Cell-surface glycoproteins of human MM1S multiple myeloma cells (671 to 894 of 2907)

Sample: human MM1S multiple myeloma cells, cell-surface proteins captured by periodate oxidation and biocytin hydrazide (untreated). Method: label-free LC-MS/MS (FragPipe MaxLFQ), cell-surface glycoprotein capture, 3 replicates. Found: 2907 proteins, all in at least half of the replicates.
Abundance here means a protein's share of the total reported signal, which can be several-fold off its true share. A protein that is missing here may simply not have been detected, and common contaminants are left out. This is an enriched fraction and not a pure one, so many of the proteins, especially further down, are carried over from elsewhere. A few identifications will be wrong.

Gene	Name	Amount (ppm)
CDIPT	CDP-diacylglycerol--inositol 3-phosphatidyltransferase	280
PDK1	[Pyruvate dehydrogenase (acetyl-transferring)] kinase isozyme 1, mitochondrial	280
CD86	T-lymphocyte activation antigen CD86	280
TMEM154	Transmembrane protein 154	280
MICOS13	MICOS complex subunit MIC13	280
EMC1	ER membrane protein complex subunit 1	280
CHID1	Chitinase domain-containing protein 1	280
HNRNPH3	Heterogeneous nuclear ribonucleoprotein H3	280
GTPBP4	GTP-binding protein 4	280
AP3D1	AP-3 complex subunit delta-1	280
ATP6V0A1	V-type proton ATPase 116 kDa subunit a 1	270
ABCF2	ATP-binding cassette sub-family F member 2	270
SMARCA5	SWI/SNF-related matrix-associated actin-dependent regulator of chromatin subfamily A member 5	270
MTHFD1	C-1-tetrahydrofolate synthase, cytoplasmic	270
NPEPPS	Puromycin-sensitive aminopeptidase	270
TTLL12	Tubulin--tyrosine ligase-like protein 12	270
FXR1	RNA-binding protein FXR1	270
MRPL45	Large ribosomal subunit protein mL45	270
SNRPA1	U2 small nuclear ribonucleoprotein A'	270
MAP2K2	Dual specificity mitogen-activated protein kinase kinase 2	270
IL10RB	Interleukin-10 receptor subunit beta	270
EIF4G2	Eukaryotic translation initiation factor 4 gamma 2	270
CSTB	Cystatin-B	270
SLC25A20	Mitochondrial carnitine/acylcarnitine carrier protein	270
PPP2R1A	Serine/threonine-protein phosphatase 2A 65 kDa regulatory subunit A alpha isoform	270
NAP1L1	Nucleosome assembly protein 1-like 1	270
SOAT1	Sterol O-acyltransferase 1	270
PRKACA	cAMP-dependent protein kinase catalytic subunit alpha	270
UNC93B1	Protein unc-93 homolog B1	270
RAB21	Ras-related protein Rab-21	270
TMED9	Transmembrane emp24 domain-containing protein 9	270
SLC25A1	Tricarboxylate transport protein, mitochondrial	270
PSMD13	26S proteasome non-ATPase regulatory subunit 13	270
CTPS1	CTP synthase 1	270
CERS2	Ceramide synthase 2	270
SNRPD1	Small nuclear ribonucleoprotein Sm D1	270
ITGAV	Integrin alpha-V	270
ABCF1	ATP-binding cassette sub-family F member 1	270
RAP2B	Ras-related protein Rap-2b	270
CORO1C	Coronin-1C	270
ARL1	ADP-ribosylation factor-like protein 1	270
SLC9A1	Sodium/hydrogen exchanger 1	270
ATP11B	Phospholipid-transporting ATPase IF	270
ADAM17	Disintegrin and metalloproteinase domain-containing protein 17	260
MTCH2	Mitochondrial carrier homolog 2	260
ADAR	Double-stranded RNA-specific adenosine deaminase	260
SCARB1	Scavenger receptor class B member 1	260
ITGA8	Integrin alpha-8	260
ATP13A1	Endoplasmic reticulum transmembrane helix translocase	260
SLC4A7	Sodium bicarbonate cotransporter 3	260
PECAM1	Platelet endothelial cell adhesion molecule	260
HSPA1A	Heat shock 70 kDa protein 1A	260
PRDX2	Peroxiredoxin-2	260
NCAM1	Neural cell adhesion molecule 1	260
PFKM	ATP-dependent 6-phosphofructokinase, muscle type	260
TOMM40	Mitochondrial import receptor subunit TOM40 homolog	260
EIF5B	Eukaryotic translation initiation factor 5B	260
NDUFA9	NADH dehydrogenase [ubiquinone] 1 alpha subcomplex subunit 9, mitochondrial	260
JCHAIN	Immunoglobulin J chain	260
PRPF40A	Pre-mRNA-processing factor 40 homolog A	260
NUCB1	Nucleobindin-1	260
SDCBP	Syntenin-1	260
COASY	Bifunctional coenzyme A synthase	260
SLC23A2	Solute carrier family 23 member 2	260
TNPO3	Transportin-3	260
ACAT1	Acetyl-CoA acetyltransferase, mitochondrial	260
USP7	Ubiquitin carboxyl-terminal hydrolase 7	260
TMED7	Transmembrane emp24 domain-containing protein 7	260
HNRNPUL1	Heterogeneous nuclear ribonucleoprotein U-like protein 1	260
AGPAT5	1-acyl-sn-glycerol-3-phosphate acyltransferase epsilon	260
TBL2	Transducin beta-like protein 2	260
SAMHD1	Deoxynucleoside triphosphate triphosphohydrolase SAMHD1	260
ELMO1	Engulfment and cell motility protein 1	260
GPI	Glucose-6-phosphate isomerase	260
PSMC6	26S proteasome regulatory subunit 10B	250
SLC25A10	Mitochondrial dicarboxylate carrier	250
SNU13	NHP2-like protein 1	250
POLR2C	DNA-directed RNA polymerase II subunit RPB3	250
ARCN1	Coatomer subunit delta	250
GOLM2	Protein GOLM2	250
CHRM3	Muscarinic acetylcholine receptor M3	250
TPR	Nucleoprotein TPR	250
IFNAR1	Interferon alpha/beta receptor 1	250
ATP6V1H	V-type proton ATPase subunit H	250
COX4I1	Cytochrome c oxidase subunit 4 isoform 1, mitochondrial	250
RAB5A	Ras-related protein Rab-5A	250
TOMM20	Mitochondrial import receptor subunit TOM20 homolog	250
ATP2A3	Sarcoplasmic/endoplasmic reticulum calcium ATPase 3	250
OPA1	Dynamin-like GTPase OPA1, mitochondrial	250
IRF4	Interferon regulatory factor 4	250
CAD	Multifunctional protein CAD	250
SPTAN1	Spectrin alpha chain, non-erythrocytic 1	250
SNRNP200	U5 small nuclear ribonucleoprotein 200 kDa helicase	250
GLG1	Golgi apparatus protein 1	250
ACO2	Aconitate hydratase, mitochondrial	250
FAR1	Fatty acyl-CoA reductase 1	250
CLPTM1	Putative lipid scramblase CLPTM1	250
IQGAP2	Ras GTPase-activating-like protein IQGAP2	250
LUC7L3	Luc7-like protein 3	250
EIF4E	Eukaryotic translation initiation factor 4E	250
ERAP2	Endoplasmic reticulum aminopeptidase 2	250
SUPT16H	FACT complex subunit SPT16	250
CDK5	Cyclin-dependent kinase 5	250
SLC26A6	Solute carrier family 26 member 6	250
GLO1	Lactoylglutathione lyase	250
SMARCA2	SWI/SNF-related matrix-associated actin-dependent regulator of chromatin subfamily A member 2	250
MRPS30	Large ribosomal subunit protein mL65	250
TRPV2	Transient receptor potential cation channel subfamily V member 2	240
FOXO3	Forkhead box protein O3	240
CNN2	Calponin-2	240
LUC7L2	Putative RNA-binding protein Luc7-like 2	240
SMC4	Structural maintenance of chromosomes protein 4	240
GGH	Gamma-glutamyl hydrolase	240
RHOG	Rho-related GTP-binding protein RhoG	240
PDHB	Pyruvate dehydrogenase E1 component subunit beta, mitochondrial	240
FLII	Protein flightless-1 homolog	240
ATP5PO	ATP synthase peripheral stalk subunit OSCP, mitochondrial	240
NDUFA13	NADH dehydrogenase [ubiquinone] 1 alpha subcomplex subunit 13	240
PSME2	Proteasome activator complex subunit 2	240
SF3B6	Splicing factor 3B subunit 6	240
RECQL	ATP-dependent DNA helicase Q1	240
LRRC8D	Volume-regulated anion channel subunit LRRC8D	240
YWHAH	14-3-3 protein eta	240
EPB41	Protein 4.1	240
RAB27A	Ras-related protein Rab-27A	240
SRP72	Signal recognition particle subunit SRP72	240
ALG3	Dol-P-Man:Man(5)GlcNAc(2)-PP-Dol alpha-1,3-mannosyltransferase	240
NELFB	Negative elongation factor B	240
CUL4A	Cullin-4A	240
KHDRBS1	KH domain-containing, RNA-binding, signal transduction-associated protein 1	240
TOR1AIP1	Torsin-1A-interacting protein 1	240
RPS15	Small ribosomal subunit protein uS19	240
CKAP5	Cytoskeleton-associated protein 5	240
LDLR	Low-density lipoprotein receptor	240
HMGB1	High mobility group protein B1	240
PNN	Pinin	240
CBX3	Chromobox protein homolog 3	240
SUPT5H	Transcription elongation factor SPT5	240
EXOC4	Exocyst complex component 4	240
MAP2K1	Dual specificity mitogen-activated protein kinase kinase 1	240
NAT10	RNA cytidine acetyltransferase	230
SLC9A6	Sodium/hydrogen exchanger 6	230
ACLY	ATP-citrate synthase	230
SPPL2A	Signal peptide peptidase-like 2A	230
TALDO1	Transaldolase	230
TMED4	Transmembrane emp24 domain-containing protein 4	230
ZC3HAV1	Zinc finger CCCH-type antiviral protein 1	230
ERO1A	ERO1-like protein alpha	230
ALG6	Dolichyl pyrophosphate Man9GlcNAc2 alpha-1,3-glucosyltransferase	230
DLST	Dihydrolipoyllysine-residue succinyltransferase component of 2-oxoglutarate dehydrogenase complex, mitochondrial	230
RRP12	RRP12-like protein	230
EIF2S2	Eukaryotic translation initiation factor 2 subunit 2	230
ATAD3A	ATPase family AAA domain-containing protein 3A	230
SFXN2	Sideroflexin-2	230
CDH2	Cadherin-2	230
RPL7L1	Ribosomal protein uL30-like	230
MRPL21	Large ribosomal subunit protein bL21m	230
CDK5RAP3	CDK5 regulatory subunit-associated protein 3	230
PLXNB2	Plexin-B2	230
DNMT1	DNA (cytosine-5)-methyltransferase 1	230
MT-ND4	NADH-ubiquinone oxidoreductase chain 4	230
PCYOX1L	Prenylcysteine oxidase 1-like	230
PDS5B	Sister chromatid cohesion protein PDS5 homolog B	230
CHD4	Chromodomain-helicase-DNA-binding protein 4	230
UBR4	E3 ubiquitin-protein ligase UBR4	230
SLC16A3	Monocarboxylate transporter 4	230
AHNAK	Neuroblast differentiation-associated protein AHNAK	230
TSFM	Elongation factor Ts, mitochondrial	230
COPB2	Coatomer subunit beta'	230
PDHA1	Pyruvate dehydrogenase E1 component subunit alpha, somatic form, mitochondrial	230
ANXA7	Annexin A7	220
ALDH1B1	Aldehyde dehydrogenase X, mitochondrial	220
PCNA	Proliferating cell nuclear antigen	220
TAPBP	Tapasin	220
ARL8B	ADP-ribosylation factor-like protein 8B	220
DPY19L1	Protein C-mannosyl-transferase DPY19L1	220
OXSR1	Serine/threonine-protein kinase OSR1	220
LRCH3	DISP complex protein LRCH3	220
CAPZA1	F-actin-capping protein subunit alpha-1	220
CAV1	Caveolin-1	220
PSMC5	26S proteasome regulatory subunit 8	220
SLC7A6	Y+L amino acid transporter 2	220
NOC3L	Nucleolar complex protein 3 homolog	220
HNRNPA3	Heterogeneous nuclear ribonucleoprotein A3	220
FTSJ3	pre-rRNA 2'-O-ribose RNA methyltransferase FTSJ3	220
DNAJC3	DnaJ homolog subfamily C member 3	220
SYNCRIP	Heterogeneous nuclear ribonucleoprotein Q	220
PLA2G4A	Cytosolic phospholipase A2	220
NDUFS1	NADH-ubiquinone oxidoreductase 75 kDa subunit, mitochondrial	220
BAZ1B	Tyrosine-protein kinase BAZ1B	220
MZB1	Marginal zone B- and B1-cell-specific protein	220
AP3B1	AP-3 complex subunit beta-1	220
ATP5PD	ATP synthase peripheral stalk subunit d, mitochondrial	220
MRPL16	Large ribosomal subunit protein uL16m	220
MCM2	DNA replication licensing factor MCM2	220
WASHC4	WASH complex subunit 4	220
SLC26A2	Sulfate transporter	220
SUMF2	Inactive C-alpha-formylglycine-generating enzyme 2	220
HNRNPR	Heterogeneous nuclear ribonucleoprotein R	220
CHTOP	Chromatin target of PRMT1 protein	220
EIF3I	Eukaryotic translation initiation factor 3 subunit I	220
SEC23B	Protein transport protein Sec23B	220
MRPS27	Small ribosomal subunit protein mS27	220
VPS4B	Vacuolar protein sorting-associated protein 4B	220
ACACA	Acetyl-CoA carboxylase 1	220
PTPRC	Receptor-type tyrosine-protein phosphatase C	220
EXOSC10	Exosome complex component 10	220
OXCT1	Succinyl-CoA:3-ketoacid coenzyme A transferase 1, mitochondrial	210
TM9SF4	Transmembrane 9 superfamily member 4	210
H3C1	Histone H3.1	210
NHP2	H/ACA ribonucleoprotein complex subunit 2	210
ST6GAL1	Beta-galactoside alpha-2,6-sialyltransferase 1	210
VAPA	Vesicle-associated membrane protein-associated protein A	210
NAP1L4	Nucleosome assembly protein 1-like 4	210
TSPAN14	Tetraspanin-14	210
IL2RG	Cytokine receptor common subunit gamma	210
TPM4	Tropomyosin alpha-4 chain	210
CCR1	C-C chemokine receptor type 1	210
GALNT1	Polypeptide N-acetylgalactosaminyltransferase 1	210
SLC33A1	Acetyl-coenzyme A transporter 1	210
RRAGC	Ras-related GTP-binding protein C	210
NUMA1	Nuclear mitotic apparatus protein 1	210
LPCAT1	Lysophosphatidylcholine acyltransferase 1	210
VPS35	Vacuolar protein sorting-associated protein 35	210